# LOC100807846 – HP domain-containing protein in Glycine max [K7LIQ6]

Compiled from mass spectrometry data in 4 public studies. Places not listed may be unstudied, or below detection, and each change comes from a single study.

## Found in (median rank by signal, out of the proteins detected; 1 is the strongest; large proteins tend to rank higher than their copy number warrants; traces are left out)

- leaf [no. 900 of 7200 (1 study)]
- radicle [no. 870 of 3100 (1 study)]
- root [no. 1200 of 5500 (1 study)]
- seed [no. 1100 of 3500 (1 study)]